Title: Chlorocebus sabaeus SDC4 Syndecan

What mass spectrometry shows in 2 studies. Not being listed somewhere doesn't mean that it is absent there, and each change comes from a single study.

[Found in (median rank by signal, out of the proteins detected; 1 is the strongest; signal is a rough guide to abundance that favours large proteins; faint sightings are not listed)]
COS-7 cells	#1500 of 7900 (1 study)
Vero E6 cells (Chlorocebus sabaeus with Severe acute respiratory syndrome coronavirus 2)	#2000 of 6100 (1 study)

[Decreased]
SARS-CoV-2 infection (24 h) vs mock — Vero E6 African green monkey kidney cells — 1.7-fold (n=3)